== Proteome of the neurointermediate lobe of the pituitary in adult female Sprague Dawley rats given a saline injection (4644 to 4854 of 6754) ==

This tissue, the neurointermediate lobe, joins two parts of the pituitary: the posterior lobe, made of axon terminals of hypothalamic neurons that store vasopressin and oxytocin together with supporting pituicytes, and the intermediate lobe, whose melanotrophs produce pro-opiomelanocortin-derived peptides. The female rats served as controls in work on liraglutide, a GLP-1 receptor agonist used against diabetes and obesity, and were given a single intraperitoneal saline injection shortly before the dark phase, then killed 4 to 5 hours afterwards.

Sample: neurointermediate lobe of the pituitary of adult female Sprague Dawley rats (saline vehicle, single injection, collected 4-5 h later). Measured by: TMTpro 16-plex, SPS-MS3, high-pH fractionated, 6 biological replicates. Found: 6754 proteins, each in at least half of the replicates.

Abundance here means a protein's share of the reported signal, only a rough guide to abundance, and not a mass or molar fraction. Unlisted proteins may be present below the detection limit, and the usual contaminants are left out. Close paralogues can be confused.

* Tbk1, Similar to TANK-binding kinase 1 [D4A7D3]  31 ppm
* Rbm27, RNA-binding motif protein 27 [F1M1R4]  31 ppm
* Mre11, Double-strand break repair protein MRE11 [A0A8I6A2X5]  31 ppm
* Mrpl48, Mitochondrial ribosomal protein L48 [D3ZDX7]  31 ppm
* Mbtps1, Membrane-bound transcription factor site-1 protease [A0A8I5XW81]  31 ppm
* Tmem120a, Transmembrane protein 120A [Q5HZE2]  31 ppm
* Prmt9, Protein arginine methyltransferase 9 [D3ZDR5]  31 ppm
* Pdk1, [Pyruvate dehydrogenase (acetyl-transferring)] kinase isozyme 1, mitochondrial [Q63065]  31 ppm
* Dpf2, Double PHD fingers 2 [G3V8U3]  31 ppm
* Rab11fip2, RAB11 family-interacting protein 2 [A0A8I6A8W0]  31 ppm
* Dbr1, Debranching RNA lariats 1 [B2RYJ2]  30 ppm
* Ss18l1, Calcium-responsive transcription coactivator [Q91XJ0]  30 ppm
* Dhrs1, Dehydrogenase/reductase (SDR family) member 1 [Q6AXY8]  30 ppm
* Postn, Periostin [D3ZAF5]  30 ppm
* Clec3b, C-type lectin domain family 3, member B [D3ZUU6]  30 ppm
* Trip4, Thyroid hormone receptor interactor 4 [A0A8I6A5V7]  30 ppm
* Unc119, Protein unc-119 homolog A [A0A8I6ARX8]  30 ppm
* Anapc7, Anaphase-promoting complex subunit 7 [A0A8I6GMR3]  30 ppm
* Kpna2, Karyopherin subunit alpha 2 [A0A8I5Y0C8]  30 ppm
* Slc4a1ap, Solute carrier family 4 member 1 adaptor protein [A0A8I6A1K0]  30 ppm
* Gng3, Guanine nucleotide-binding protein subunit gamma [G3V8K2]  30 ppm
* Rbm22, Pre-mRNA-splicing factor RBM22 [Q4V7D7]  30 ppm
* AABR07039334.1, Poly(A) binding protein, cytoplasmic 1-like 2A [A0A8I5ZSJ2]  30 ppm
* Snapin, SNARE-associated protein Snapin [P60192]  30 ppm
* Cfhr1, Complement factor H-related 1 [F7ESI5]  30 ppm
* Aox3, Aldehyde oxidase 3 [A0A1B0GWV6]  30 ppm
* Abhd10, Palmitoyl-protein thioesterase ABHD10, mitochondrial [Q5I0K5]  30 ppm
* Tpcn1, Two pore calcium channel protein 1 [A0A0G2K997]  30 ppm
* RGD1560784, Similar to RIKEN cDNA B630019K06 [D3ZL45]  30 ppm
* Ovca2, OVCA2 serine hydrolase domain-containing [A0A8I6A111]  30 ppm
* Crocc, Ciliary rootlet coiled-coil, rootletin [F1M6Q2]  30 ppm
* Abcb1a, ATP-binding cassette subfamily B member 1A [Q9JK64]  30 ppm
* Bloc1s2, Biogenesis of lysosome-related organelles complex-1 subunit 2 [Q32WR5]  30 ppm
* Nup153, Nuclear pore complex protein Nup153 [G3V662]  30 ppm
* Ostc, Oligosaccharyltransferase complex subunit OSTC [A0A8I6ALF8]  30 ppm
* Nipal3, NIPA-like domain-containing 3 [D3ZZI0]  30 ppm
* Map3k2, Mitogen-activated protein kinase kinase kinase 2 [F1M9D0]  30 ppm
* Rwdd1, RWD domain-containing protein 1 [Q99ND9]  30 ppm
* Celf3, CUGBP, Elav-like family member 3 [A0A8I6AGJ7]  30 ppm
* Prkab2, 5'-AMP-activated protein kinase subunit beta-2 [Q9QZH4]  30 ppm
* Exog, Endonuclease G-like 1 (Predicted), isoform CRA_d [D3ZTW9]  30 ppm
* Ttr, Transthyretin [P02767]  30 ppm
* Ksr2, Kinase suppressor of ras 2 [A0A8I5Y9T2]  30 ppm
* Mx1, Interferon-induced GTP-binding protein Mx1 [Q499S4]  30 ppm
* Arih2, RBR-type E3 ubiquitin transferase [D3ZJB8]  30 ppm
* Rsph4a, Radial spoke head component 4A [D4A8S8]  30 ppm
* Trappc1, Trafficking protein particle complex subunit 1 [Q2KMM2]  30 ppm
* Arglu1, Arginine and glutamate-rich protein 1 [Q5BJT0]  30 ppm
* Q05310, Leydig cell tumor 10 kDa protein  30 ppm
* Kcna3, Potassium voltage-gated channel subfamily A member 3 [P15384]  30 ppm
* Bst2, Bone marrow stromal antigen 2 [Q811A2]  30 ppm
* Gpaa1, Glycosylphosphatidylinositol anchor attachment 1 [A0A8I6A119]  30 ppm
* Cryab, Alpha-crystallin B chain [P23928]  30 ppm
* Dmwd, DM1 locus, WD repeat-containing [M0RDT6]  30 ppm
* Rc3h1, Ring finger and CCCH-type domains 1 [A0A8I5ZR20]  30 ppm
* Cyhr1, Cysteine and histidine-rich protein 1 [A0A0G2K183]  30 ppm
* Ndufaf4, NADH dehydrogenase [ubiquinone] 1 alpha subcomplex assembly factor 4 [Q9NQR8]  30 ppm
* Luzp2, Leucine zipper protein 2 [A0A1W2Q6D6]  30 ppm
* Pcid2, PCI domain-containing protein 2 [F1MAF5]  29 ppm
* Crebbp, Histone acetyltransferase [F1M9G7]  29 ppm
* Gna12, Guanine nucleotide-binding protein subunit alpha-12 [Q63210]  29 ppm
* Kalrn, Kalirin [P97924]  29 ppm
* Mettl3, Methyltransferase-like 3 [F7FFC6]  29 ppm
* Rabac1, Prenylated Rab acceptor protein 1 [O35394]  29 ppm
* Tspan13, Tetraspanin-13 [Q5FVL6]  29 ppm
* Lrch4, Leucine-rich repeats and calponin homology domain-containing 4 [A0A8I6GJI5]  29 ppm
* Dync2li1, Cytoplasmic dynein 2 light intermediate chain 1 [Q6AY43]  29 ppm
* Dcc, Netrin receptor DCC [Q63155]  29 ppm
* Mark4, Microtubule affinity-regulating kinase 4 [A0A0G2JTD8]  29 ppm
* Micall1, MICAL-like protein 1 [D3ZQL6]  29 ppm
* Pmch, Pro-MCH [P14200]  29 ppm
* Acot13, Acyl-CoA thioesterase 13 [D3ZA93]  29 ppm
* Tmtc4, Transmembrane O-mannosyltransferase targeting cadherins 4 [A0A8I6AB18]  29 ppm
* Xpr1, Xenotropic and polytropic retrovirus receptor 1 [A0A8I6ABE7]  29 ppm
* Mt-cyb, Cytochrome b [P00159]  29 ppm
* Fam115c, Protein FAM115C-like [M0RBL7]  29 ppm
* Usp35, Ubiquitin-specific peptidase 35 [F1M8S4]  29 ppm
* Coil, Coilin [A0A8I5ZU31]  29 ppm
* Wdr77, Methylosome protein WDR77 [Q4QR85]  29 ppm
* Mef2d, Myocyte-specific enhancer factor 2D [A0A8I6AGD9]  29 ppm
* Polr3a, DNA-directed RNA polymerase subunit [E9PTB6]  29 ppm
* Custos, Protein CUSTOS [Q5I034]  29 ppm
* Baiap2, BAR/IMD domain-containing adapter protein 2 [Q6GMN2]  29 ppm
* Lig4, DNA ligase [D4A0U6]  29 ppm
* Nat9, N-acetyltransferase 9 [F7FH79]  29 ppm
* Asmtl, Acetylserotonin O-methyltransferase-like [D4AA35]  29 ppm
* Rbm47, RNA-binding protein 47 [Q66H68]  29 ppm
* Arg1, Arginase-1 [P07824]  29 ppm
* Mapk8ip1, C-Jun-amino-terminal kinase-interacting protein 1 [Q9R237]  29 ppm
* Abcb4, Phosphatidylcholine translocator ABCB4 [G3V9C8]  29 ppm
* Slc22a23, Solute carrier family 22 member 23 [A0A8I6ABT6]  29 ppm
* Fam49a, CYFIP-related Rac1 interactor A [B0BN65]  29 ppm
* B9d1, B9 domain-containing protein 1 [P0C5J2]  29 ppm
* Htatip2, HIV-1 Tat interactive protein 2 [A0A0G2QC15]  29 ppm
* Thoc1, THO complex subunit 1 [F7FH27]  29 ppm
* Polr2e, DNA-directed RNA polymerases I, II, and III subunit RPABC1 [B0BNE2]  29 ppm
* Ddc, Aromatic-L-amino-acid decarboxylase [P14173]  28 ppm
* Ccdc149, Coiled-coil domain-containing 149 [A0A8I6GFS3]  28 ppm
* Ccdc51, Mitochondrial potassium channel [A0A0H2UHS3]  28 ppm
* Smarcc1, SWI/SNF related, matrix associated, actin dependent regulator of chromatin, subfamily c, member 1 (Predicted), isoform CRA_a [A0A8I6AMA8]  28 ppm
* Mboat2, Lysophospholipid acyltransferase 2 [A0A8I6A8B3]  28 ppm
* Lrch2, Leucine-rich repeats and calponin homology (CH) domain containing 2 [D4A456]  28 ppm
* Mxra7, Matrix-remodeling-associated 7 [F1M1U0]  28 ppm
* Ccdc115, Coiled-coil domain-containing 115 [B2GV96]  28 ppm
* Cd38, ADP-ribosyl cyclase/cyclic ADP-ribose hydrolase 1 [Q64244]  28 ppm
* Slc38a2, Sodium-coupled neutral amino acid symporter 2 [Q9JHE5]  28 ppm
* Tox4, TOX high mobility group box family member 4 [A0A0G2K6D4]  28 ppm
* Camsap2, Calmodulin-regulated spectrin-associated protein 2 [A0A5H1ZRV8]  28 ppm
* Rtn4rl1, Reticulon-4 receptor-like 1 [Q80WD0]  28 ppm
* Polr1b, DNA-directed RNA polymerase subunit beta [F1LM57]  28 ppm
* Cnnm1, Cyclin and CBS domain divalent metal cation transport mediator 1 [A0A8I6ATT3]  28 ppm
* Paxbp1, PAX3 and PAX7-binding protein 1 [D4A8C8]  28 ppm
* Ash2l, ASH2-like histone lysine methyltransferase complex subunit [A0A8I6ASM7]  28 ppm
* Nol3, Nucleolar protein 3 [Q62881]  28 ppm
* Clec14a, C-type lectin domain family 14, member a [Q642B4]  28 ppm
* Aldh3b1, Aldehyde dehydrogenase family 3 member B1 [Q5XI42]  28 ppm
* Ap1s2, Adaptor-related protein complex 1, sigma 2 subunit [A0A8I5ZVG9]  28 ppm
* Colgalt1, Collagen beta(1-O)galactosyltransferase 1 [B1H282]  28 ppm
* Trappc6b, Trafficking protein particle complex 6B (Predicted) [D3ZES2]  28 ppm
* Hdac11, Hdac11 protein [B2GUW3]  28 ppm
* Yif1b, Protein YIF1B [Q6PEC3]  28 ppm
* Fam210a, Protein FAM210A [Q5XIJ4]  28 ppm
* Med12, Mediator complex subunit 12 [A0A096MKF8]  28 ppm
* Tmem245, Transmembrane protein 245 [D3ZR79]  28 ppm
* AABR07068154.1, Ras-related protein Rab-18 [A0A8I5ZQR4]  28 ppm
* Sipa1l2, Signal-induced proliferation-associated 1-like protein 2 [A0A8I6G2L5]  28 ppm
* Stom, Stomatin [A0A8I5ZV26]  28 ppm
* Gnl3l, Guanine nucleotide binding protein-like 3 (nucleolar)-like [D3ZMZ9]  28 ppm
* Slc39a9, Zinc transporter ZIP9 [Q3KR82]  28 ppm
* Rims2, Regulating synaptic membrane exocytosis protein 2 [A0A8I5ZVS6]  28 ppm
* Tbc1d9, TBC1 domain family member 9 [A0A8I5ZNC8]  28 ppm
* Tbc1d10a, TBC1 domain family, member 10a [F7EVS3]  28 ppm
* Selenot, Thioredoxin reductase-like selenoprotein T [Q1H5H1]  28 ppm
* Uqcrq, Cytochrome b-c1 complex subunit 8 [Q7TQ16]  28 ppm
* Smyd3, SET and MYND domain-containing 3 [Q4V8B9]  28 ppm
* Lcn12, Complement component 8, gamma polypeptide (Predicted), isoform CRA_b [A0A8I5ZP72]  28 ppm
* Ppm1k, Protein phosphatase Mn(2+)-dependent 1K [A6K136]  28 ppm
* Prkci, Protein kinase C iota type [F1M7Y5]  28 ppm
* B4galt3, Beta-1,4-galactosyltransferase 3 [Q6P768]  28 ppm
* Ube2e1, Ubiquitin-conjugating enzyme E2E 1 [F1M3L4]  28 ppm
* AABR07040412.1, Diaphanous-related formin 2 [A0A8I5ZLR9]  28 ppm
* Ncbp2, Nuclear cap-binding protein subunit 2 [B1WC40]  28 ppm
* Pggt1b, Geranylgeranyl transferase type-1 subunit beta [P53610]  28 ppm
* Scaf4, SR-related and CTD-associated factor 4 [Q63627]  28 ppm
* Sparcl1, SPARC-like protein 1 [P24054]  28 ppm
* A0A8I6AQ74, Uncharacterized protein  28 ppm
* Specc1, Sperm antigen with calponin homology and coiled-coil domains 1 [A0A0G2K5D7]  28 ppm
* A0A8I6AD02, Uncharacterized protein  28 ppm
* Tprkb, EKC/KEOPS complex subunit Tprkb [G3V805]  28 ppm
* Pdzd11, PDZ domain containing 11 [A0A8I6A9Z8]  28 ppm
* Rap2a, Ras-related protein Rap-2 [A0A0G2JTW1]  28 ppm
* Mkrn2, Makorin, ring finger protein, 2 [F7EMI5]  27 ppm
* Plek, Pleckstrin [Q4KM33]  27 ppm
* RGD1566265, Similar to RIKEN cDNA 2610002M06 [A0A8I6AP66]  27 ppm
* Rasa3, Ras GTPase-activating protein 3 [A0A0G2JW85]  27 ppm
* Med23, Mediator of RNA polymerase II transcription subunit 23 [Q5EB59]  27 ppm
* Nubpl, NUBP iron-sulfur cluster assembly factor-like [A0A8I6ARC8]  27 ppm
* Pde8b, Phosphodiesterase 8B [F7ES56]  27 ppm
* Pyurf, Protein preY, mitochondrial [Q5U1Z8]  27 ppm
* Gne, Bifunctional UDP-N-acetylglucosamine 2-epimerase/N-acetylmannosamine kinase [O35826]  27 ppm
* Gng12, G protein subunit gamma 12 [A0A8I6GAY3]  27 ppm
* Timm8b, Mitochondrial import inner membrane translocase subunit Tim8 B [P62078]  27 ppm
* Gpx7, Glutathione peroxidase [D3ZQI1]  27 ppm
* Mob1b, MOB kinase activator 1B [D4A1V7]  27 ppm
* Ppox, Protoporphyrinogen oxidase [D3ZVN7]  27 ppm
* Rpl37, Large ribosomal subunit protein eL37 [P61928]  27 ppm
* U2af1, RCG60540, isoform CRA_a [Q3KR55]  27 ppm
* Usp46, Ubiquitin carboxyl-terminal hydrolase 46 [A0A8I6A5E0]  27 ppm
* Ablim3, Actin-binding LIM protein family, member 3 [A0A0G2K875]  27 ppm
* Snx15, Sorting nexin-15 [Q4V896]  27 ppm
* Tgfb1i1, Transforming growth factor beta-1-induced transcript 1 protein [A0A8I5ZVH3]  27 ppm
* Nprl3, GATOR complex protein NPRL3 [A0A0G2K0K3]  27 ppm
* Hmgn3, High mobility group nucleosome-binding domain-containing protein 3 [M0R953]  27 ppm
* Sumo1, Small ubiquitin-related modifier 1 [A0A8I6A3G5]  27 ppm
* Tmem223, Transmembrane protein 223 [D4AC93]  27 ppm
* Dda1, DET1- and DDB1-associated protein 1 [D4AED2]  27 ppm
* Nfyc, Nuclear transcription factor Y subunit gamma [Q62725]  27 ppm
* AABR07034438.1, UBX domain-containing protein 7 [M0R9B9]  27 ppm
* Cuedc1, CUE domain-containing 1 [Q5PQP8]  27 ppm
* Ccdc32, Coiled-coil domain-containing protein 32 [Q561K4]  27 ppm
* AABR07034729.1, Ig-like domain-containing protein [A0A0G2K332]  27 ppm
* Nbl1, Neuroblastoma suppressor of tumorigenicity 1 [A0A8I5ZMZ3]  27 ppm
* Eif5a2, Eukaryotic translation initiation factor 5A [G3V7J7]  27 ppm
* Rbck1, RanBP-type and C3HC4-type zinc finger-containing protein 1 [A0A0G2K9L6]  27 ppm
* Gosr1, Golgi SNAP receptor complex member 1 [A0A8I5ZTC2]  27 ppm
* Gpr162, G protein-coupled receptor 162 [D4AAS1]  27 ppm
* RGD1310429, Similar to Protein Njmu-R1 [D3ZEJ9]  27 ppm
* Gbp7, Guanylate binding protein 7 [D3ZV82]  27 ppm
* Mrto4, Ribosome assembly factor mrt4 [F1LTU4]  27 ppm
* Nsrp1, Nuclear speckle-splicing regulatory protein 1 [A0A8I6ABK3]  27 ppm
* Zbed5, Zinc finger BED-type containing 5 [D3ZTR5]  27 ppm
* Fbxo30, F-box only protein 30 [Q5XI67]  27 ppm
* Spire1, Spire-type actin nucleation factor 1 [A0A8I6B5T2]  27 ppm
* Rabggtb, Geranylgeranyl transferase type-2 subunit beta [Q68G48]  27 ppm
* Mrps11, Mitochondrial ribosomal protein S11 [D4A040]  27 ppm
* Obp1f, Odorant-binding protein [P08937]  27 ppm
* Ldah, Lipid droplet-associated hydrolase [Q5HZX7]  27 ppm
* Spa17, Sperm surface protein Sp17 [Q9Z1K2]  27 ppm
* Pigs, GPI-anchor transamidase component PIGS [Q5XI31]  26 ppm
* Llgl1, Lethal(2) giant larvae protein homolog 1 [G3V6I1]  26 ppm
* Lpin2, Phosphatidate phosphatase [A0A0G2JY62]  26 ppm
* Akr1b1-ps1, Aldo-keto reductase family 1, member B1 (aldose reductase), pseudogene 1 [A0A8I6ASF1]  26 ppm
* Prss23, Serine protease 23 [A0A0G2JU46]  26 ppm
* Rgmb [A0A8I5ZSB8]  26 ppm
* Slc2a1, Solute carrier family 2, facilitated glucose transporter member 1 [P11167]  26 ppm
* Alkbh5, RNA demethylase ALKBH5 [D3ZKD3]  26 ppm
* Neo1, Neogenin [A0A8I5ZV53]  26 ppm
* Orc5, Origin recognition complex, subunit 5 [Q5M7U2]  26 ppm
* Syvn1, Synoviolin 1 [A0A8I5ZN62]  26 ppm
* Ghdc, GH3 domain-containing [D3ZX06]  26 ppm
* Slc16a7, Monocarboxylate transporter 2 [Q63344]  26 ppm